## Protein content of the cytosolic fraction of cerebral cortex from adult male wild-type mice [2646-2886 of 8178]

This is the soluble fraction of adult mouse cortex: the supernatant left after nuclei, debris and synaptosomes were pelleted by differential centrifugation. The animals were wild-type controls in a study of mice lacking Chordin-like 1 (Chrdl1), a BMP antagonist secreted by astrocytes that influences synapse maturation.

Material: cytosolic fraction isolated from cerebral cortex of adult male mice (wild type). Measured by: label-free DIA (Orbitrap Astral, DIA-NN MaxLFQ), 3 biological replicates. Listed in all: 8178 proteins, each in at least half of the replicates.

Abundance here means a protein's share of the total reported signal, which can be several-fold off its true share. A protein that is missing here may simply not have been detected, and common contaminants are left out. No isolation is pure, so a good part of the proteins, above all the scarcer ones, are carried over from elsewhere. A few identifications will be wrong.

| gene | name | abundance (ppm) |
| --- | --- | --- |
| Akt2 | RAC-beta serine/threonine-protein kinase | 28 |
| Myo6 | Unconventional myosin-VI | 28 |
| Acap2 | Arf-GAP with coiled-coil, ANK repeat and PH domain-containing protein 2 | 28 |
| Nudt5 | ADP-sugar pyrophosphatase | 28 |
| Rbfox1 | RNA binding protein fox-1 homolog 1 | 28 |
| Kctd8 | BTB/POZ domain-containing protein KCTD8 | 28 |
| Zyg11b | Protein zyg-11 homolog B | 27 |
| Prkag2 | 5'-AMP-activated protein kinase subunit gamma-2 | 27 |
| Rplp2 | Large ribosomal subunit protein P2 | 27 |
| Chmp2a | Charged multivesicular body protein 2a | 27 |
| Bcap29 | B-cell receptor-associated protein 29 | 27 |
| Ncstn | Nicastrin | 27 |
| Ckap4 | Cytoskeleton-associated protein 4 | 27 |
| Them6 | Protein THEM6 | 27 |
| Wwp2 | NEDD4-like E3 ubiquitin-protein ligase WWP2 | 27 |
| Washc4 | WASH complex subunit 4 | 27 |
| Ccdc93 | Coiled-coil domain-containing protein 93 | 27 |
| Acot9 | Acyl-coenzyme A thioesterase 9, mitochondrial | 27 |
| Exoc3 | Exocyst complex component 3 | 27 |
| Irgm1 | Immunity-related GTPase family M protein 1 | 27 |
| Nme7 | Nucleoside diphosphate kinase homolog 7 | 27 |
| Clic1 | Chloride intracellular channel protein 1 | 27 |
| Cdkn2aip | CDKN2A-interacting protein | 27 |
| Vti1a | Vesicle transport through interaction with t-SNAREs homolog 1A | 27 |
| Lamp1 | Lysosome-associated membrane glycoprotein 1 | 27 |
| Ipo11 | Importin-11 | 27 |
| Strbp | Spermatid perinuclear RNA-binding protein | 27 |
| Patl1 | Protein PAT1 homolog 1 | 27 |
| Cog6 | Conserved oligomeric Golgi complex subunit 6 | 27 |
| Dazap1 | DAZ-associated protein 1 | 27 |
| Diaph1 | Protein diaphanous homolog 1 | 27 |
| Atl2 | Atlastin-2 | 27 |
| Mtap | S-methyl-5'-thioadenosine phosphorylase | 27 |
| Pclo | Protein piccolo | 27 |
| Tcerg1 | Transcription elongation regulator 1 | 27 |
| Acaa1a | 3-ketoacyl-CoA thiolase A, peroxisomal | 27 |
| Gan | Gigaxonin | 27 |
| Mvk | Mevalonate kinase | 27 |
| Syt3 | Synaptotagmin-3 | 27 |
| Cpt1c | Palmitoyl thioesterase CPT1C | 27 |
| Sbds | Ribosome maturation protein SBDS | 27 |
| Ephb3 | Ephrin type-B receptor 3 | 27 |
| Ssrp1 | FACT complex subunit SSRP1 | 27 |
| Flna | Filamin-A | 27 |
| Vma21 | Vacuolar ATPase assembly integral membrane protein Vma21 | 27 |
| Slc44a1 | Choline transporter-like protein 1 | 27 |
| Arhgap35 | Rho GTPase-activating protein 35 | 27 |
| Abcf2 | ATP-binding cassette sub-family F member 2 | 27 |
| Avl9 | Late secretory pathway protein AVL9 homolog | 27 |
| Actmap | Actin maturation protease | 27 |
| Srrm2 | Serine/arginine repetitive matrix protein 2 | 27 |
| Arl2 | ADP-ribosylation factor-like protein 2 | 27 |
| Cdc123 | Translation initiation factor eIF2 assembly protein | 27 |
| Ermn | Ermin | 27 |
| Apoa4 | Apolipoprotein A-IV | 27 |
| Afdn | Afadin | 26 |
| Tnrc6b | Trinucleotide repeat-containing gene 6B protein | 26 |
| Gigyf1 | GRB10-interacting GYF protein 1 | 26 |
| Sdhc | Succinate dehydrogenase cytochrome b560 subunit, mitochondrial | 26 |
| Vcpkmt | Protein N-lysine methyltransferase METTL21D | 26 |
| Slc1a1 | Excitatory amino acid transporter 3 | 26 |
| Cog1 | Conserved oligomeric Golgi complex subunit 1 | 26 |
| Kcnd2 | A-type voltage-gated potassium channel KCND2 | 26 |
| Iba57 | Iron-sulfur cluster assembly factor IBA57, mitochondrial | 26 |
| Lrpap1 | Alpha-2-macroglobulin receptor-associated protein | 26 |
| Rap1a | Ras-related protein Rap-1A | 26 |
| Wdr44 | WD repeat-containing protein 44 | 26 |
| Rcan2 | Calcipressin-2 | 26 |
| Ccdc22 | Coiled-coil domain-containing protein 22 | 26 |
| Rgs10 | Regulator of G-protein signaling 10 | 26 |
| Lrba | Lipopolysaccharide-responsive and beige-like anchor protein | 26 |
| Pccb | Propionyl-CoA carboxylase beta chain, mitochondrial | 26 |
| Nsmf | NMDA receptor synaptonuclear signaling and neuronal migration factor | 26 |
| Ap3b1 | AP-3 complex subunit beta-1 | 26 |
| Tsc22d4 | TSC22 domain family protein 4 | 26 |
| Shfl | Shiftless antiviral inhibitor of ribosomal frameshifting protein homolog | 26 |
| Klhl22 | Kelch-like protein 22 | 26 |
| Rbm3 | RNA-binding protein 3 | 26 |
| Ankrd13a | Ankyrin repeat domain-containing protein 13A | 26 |
| Pik3r4 | Phosphoinositide 3-kinase regulatory subunit 4 | 26 |
| Fga | Fibrinogen alpha chain | 26 |
| Sh2b1 | SH2B adapter protein 1 | 26 |
| Rbbp5 | Retinoblastoma-binding protein 5 | 26 |
| Tmem109 | Voltage-gated monoatomic cation channel TMEM109 | 26 |
| Lsm3 | U6 snRNA-associated Sm-like protein LSm3 | 26 |
| Elp4 | Elongator complex protein 4 | 26 |
| Dmwd | Dystrophia myotonica WD repeat-containing protein | 26 |
| Cacna2d3 | Voltage-dependent calcium channel subunit alpha-2/delta-3 | 26 |
| Mtatp6 | ATP synthase F(0) complex subunit a | 26 |
| Pelp1 | Proline-, glutamic acid- and leucine-rich protein 1 | 26 |
| Tmem11 | Transmembrane protein 11, mitochondrial | 26 |
| Gne | Bifunctional UDP-N-acetylglucosamine 2-epimerase/N-acetylmannosamine kinase | 26 |
| Sema7a | Semaphorin-7A | 26 |
| Chchd3 | MICOS complex subunit Mic19 | 26 |
| Phkb | Phosphorylase b kinase regulatory subunit beta | 26 |
| Pcyt1a | Choline-phosphate cytidylyltransferase A | 26 |
| Ptpn3 | Tyrosine-protein phosphatase non-receptor type 3 | 26 |
| Strip1 | Striatin-interacting protein 1 | 26 |
| Acot1 | Acyl-coenzyme A thioesterase 1 | 26 |
| Gtf2f1 | General transcription factor IIF subunit 1 | 26 |
| Gde1 | Glycerophosphodiester phosphodiesterase 1 | 26 |
| Acbd6 | Acyl-CoA-binding domain-containing protein 6 | 26 |
| Rcn2 | Reticulocalbin-2 | 26 |
| Ube2h | Ubiquitin-conjugating enzyme E2 H | 26 |
| Dhdh | Trans-1,2-dihydrobenzene-1,2-diol dehydrogenase | 26 |
| Sfxn1 | Sideroflexin-1 | 26 |
| Grm4 | Metabotropic glutamate receptor 4 | 26 |
| Clvs2 | Clavesin-2 | 25 |
| U2surp | U2 snRNP-associated SURP motif-containing protein | 25 |
| Gucy1a1 | Guanylate cyclase soluble subunit alpha-1 | 25 |
| Psmg1 | Proteasome assembly chaperone 1 | 25 |
| Ndufa11 | NADH dehydrogenase [ubiquinone] 1 alpha subcomplex subunit 11 | 25 |
| Rbm14 | RNA-binding protein 14 | 25 |
| Rab24 | Ras-related protein Rab-24 | 25 |
| Iqsec3 | IQ motif and SEC7 domain-containing protein 3 | 25 |
| Ireb2 | Iron-responsive element-binding protein 2 | 25 |
| Trim44 | Tripartite motif-containing protein 44 | 25 |
| Arhgap39 | Rho GTPase-activating protein 39 | 25 |
| Eif2b2 | Translation initiation factor eIF2B subunit beta | 25 |
| Tfrc | Transferrin receptor protein 1 | 25 |
| Bag5 | BAG family molecular chaperone regulator 5 | 25 |
| Gk | Glycerol kinase | 25 |
| Lsm6 | U6 snRNA-associated Sm-like protein LSm6 | 25 |
| Tango2 | Transport and Golgi organization 2 homolog | 25 |
| Dnajb1 | DnaJ homolog subfamily B member 1 | 25 |
| Vps16 | Vacuolar protein sorting-associated protein 16 homolog | 25 |
| Gstm2 | Glutathione S-transferase Mu 2 | 25 |
| Snta1 | Alpha-1-syntrophin | 25 |
| Dut | Deoxyuridine 5'-triphosphate nucleotidohydrolase | 25 |
| Dnajb4 | DnaJ homolog subfamily B member 4 | 25 |
| Apba1 | Amyloid-beta A4 precursor protein-binding family A member 1 | 25 |
| Nsun2 | RNA cytosine C(5)-methyltransferase NSUN2 | 25 |
| Sccpdh | Saccharopine dehydrogenase-like oxidoreductase | 25 |
| Uqcrb | Cytochrome b-c1 complex subunit 7 | 25 |
| Bccip | BRCA2 and CDKN1A-interacting protein | 25 |
| Cpne5 | Copine-5 | 25 |
| Ophn1 | Oligophrenin-1 | 25 |
| Gabrb2 | Gamma-aminobutyric acid receptor subunit beta-2 | 25 |
| Rprd1b | Regulation of nuclear pre-mRNA domain-containing protein 1B | 25 |
| Cpne3 | Copine-3 | 25 |
| Trappc12 | Trafficking protein particle complex subunit 12 | 25 |
| Gaa | Lysosomal alpha-glucosidase | 25 |
| Ddx23 |  | 25 |
| Cbx5 | Chromobox protein homolog 5 | 25 |
| Qki | KH domain-containing RNA-binding protein QKI | 25 |
| F8a1 | 40-kDa huntingtin-associated protein | 25 |
| Gpt | Alanine aminotransferase 1 | 25 |
| Usp24 | Ubiquitin carboxyl-terminal hydrolase 24 | 25 |
| Mettl16 | RNA N(6)-adenosine-methyltransferase METTL16 | 25 |
| Rps6kc1 | Ribosomal protein S6 kinase delta-1 | 25 |
| Scaper |  | 25 |
| Dgki | Diacylglycerol kinase iota | 25 |
| Sdf4 | 45 kDa calcium-binding protein | 25 |
| Kif5a | Kinesin heavy chain isoform 5A | 25 |
| Thyn1 | Thymocyte nuclear protein 1 | 25 |
| Phax | Phosphorylated adapter RNA export protein | 25 |
| Cdkl5 | Cyclin-dependent kinase-like 5 | 25 |
| Garem1 | GRB2-associated and regulator of MAPK protein | 25 |
| Dvl3 | Segment polarity protein dishevelled homolog DVL-3 | 25 |
| Uap1 | UDP-N-acetylhexosamine pyrophosphorylase | 25 |
| Dcaf5 | DDB1- and CUL4-associated factor 5 | 25 |
| Tbc1d9b | TBC1 domain family member 9B | 25 |
| Dffa | DNA fragmentation factor subunit alpha | 25 |
| Snx30 | Sorting nexin-30 | 25 |
| Commd9 | COMM domain-containing protein 9 | 25 |
| Dnajb11 | DnaJ homolog subfamily B member 11 | 25 |
| Atg13 | Autophagy-related protein 13 | 25 |
| Tle4 | Transducin-like enhancer protein 4 | 25 |
| Mprip | Myosin phosphatase Rho-interacting protein | 25 |
| Rrp1 | Ribosomal RNA processing protein 1 homolog A | 25 |
| Nufip2 | FMR1-interacting protein NUFIP2 | 24 |
| Rab31 | Ras-related protein Rab-31 | 24 |
| Dgkq | Diacylglycerol kinase theta | 24 |
| Phyhd1 | Phytanoyl-CoA dioxygenase domain-containing protein 1 | 24 |
| Exoc2 | Exocyst complex component 2 | 24 |
| Nudcd2 | NudC domain-containing protein 2 | 24 |
| Dgka | Diacylglycerol kinase alpha | 24 |
| Ngb | Neuroglobin | 24 |
| Gid8 | Glucose-induced degradation protein 8 homolog | 24 |
| Vps13c | Intermembrane lipid transfer protein VPS13C | 24 |
| Cdip1 | Cell death-inducing p53-target protein 1 | 24 |
| Aldh4a1 | Delta-1-pyrroline-5-carboxylate dehydrogenase, mitochondrial | 24 |
| Cyth2 | Cytohesin-2 | 24 |
| Adar | Double-stranded RNA-specific adenosine deaminase | 24 |
| Frmd4a | FERM domain-containing protein 4A | 24 |
| Htatsf1 | 17S U2 SnRNP complex component HTATSF1 | 24 |
| Pank4 | 4'-phosphopantetheine phosphatase | 24 |
| Mef2a | Myocyte-specific enhancer factor 2A | 24 |
| Nomo1 | BOS complex subunit NOMO1 | 24 |
| Carmil2 | Capping protein, Arp2/3 and myosin-I linker protein 2 | 24 |
| Smpd3 | Sphingomyelin phosphodiesterase 3 | 24 |
| Aifm3 | Apoptosis-inducing factor 3 | 24 |
| Plg | Plasminogen | 24 |
| Tmem35a | Novel acetylcholine receptor chaperone | 24 |
| Bcl2l2 | Bcl-2-like protein 2 | 24 |
| Vac14 | Protein VAC14 homolog | 24 |
| Osbpl2 | Oxysterol-binding protein-related protein 2 | 24 |
| Wdr45 | WD repeat domain phosphoinositide-interacting protein 4 | 24 |
| Iqgap2 | Ras GTPase-activating-like protein IQGAP2 | 24 |
| Nhlrc2 | NHL repeat-containing protein 2 | 24 |
| Wdr48 | WD repeat-containing protein 48 | 24 |
| Adgrl3 | Adhesion G protein-coupled receptor L3 | 24 |
| Ndel1 | Nuclear distribution protein nudE-like 1 | 24 |
| Flad1 | FAD synthase | 24 |
| Ptrhd1 | Putative peptidyl-tRNA hydrolase PTRHD1 | 24 |
| Rad23a | UV excision repair protein RAD23 homolog A | 24 |
| Phospho1 | Phosphoethanolamine/phosphocholine phosphatase | 24 |
| Snrnp70 | U1 small nuclear ribonucleoprotein 70 kDa | 24 |
| Bcl2l1 | Bcl-2-like protein 1 | 24 |
| Pdcl | Phosducin-like protein | 24 |
| Acox1 | Peroxisomal acyl-coenzyme A oxidase 1 | 24 |
| Rabep2 | Rab GTPase-binding effector protein 2 | 24 |
| Sv2c | Synaptic vesicle glycoprotein 2C | 24 |
| Ablim1 | Actin-binding LIM protein 1 | 24 |
| Atxn2 | Ataxin-2 | 24 |
| Akap10 | A-kinase anchor protein 10, mitochondrial | 24 |
| Fhip2a | FHF complex subunit HOOK interacting protein 2A | 24 |
| Rapgef4 | Rap guanine nucleotide exchange factor 4 | 24 |
| Gstt1 | Glutathione S-transferase theta-1 | 24 |
| Cdc23 | Cell division cycle protein 23 homolog | 24 |
| Ddx19a | ATP-dependent RNA helicase DDX19A | 24 |
| Pik3r1 | Phosphatidylinositol 3-kinase regulatory subunit alpha | 24 |
| Fxyd1 | Phospholemman | 24 |
| Adam11 | Disintegrin and metalloproteinase domain-containing protein 11 | 24 |
| Plcl1 | Inactive phospholipase C-like protein 1 | 24 |
| Tlnrd1 | Talin rod domain-containing protein 1 | 24 |
| Lman2 | Vesicular integral-membrane protein VIP36 | 24 |
| Pde4d | 3',5'-cyclic-AMP phosphodiesterase 4D | 24 |
| Lynx1 | Ly-6/neurotoxin-like protein 1 | 24 |
| Pdcd5 | Programmed cell death protein 5 | 24 |
| Nadk2 | NAD kinase 2, mitochondrial | 24 |
| Edc3 | Enhancer of mRNA-decapping protein 3 | 24 |
| Gabarap | Gamma-aminobutyric acid receptor-associated protein | 24 |
| Pikfyve | 1-phosphatidylinositol 3-phosphate 5-kinase | 24 |
| Ppp1r21 | Protein phosphatase 1 regulatory subunit 21 | 24 |
| Cdh2 | Cadherin-2 | 24 |
| Atg4b | Cysteine protease ATG4B | 24 |
| Msi2 | RNA-binding protein Musashi homolog 2 | 24 |
| Abraxas2 | BRISC complex subunit Abraxas 2 | 24 |
| Gpaa1 | GPI-anchor transamidase component GPAA1 | 23 |
| Mesd | LRP chaperone MESD | 23 |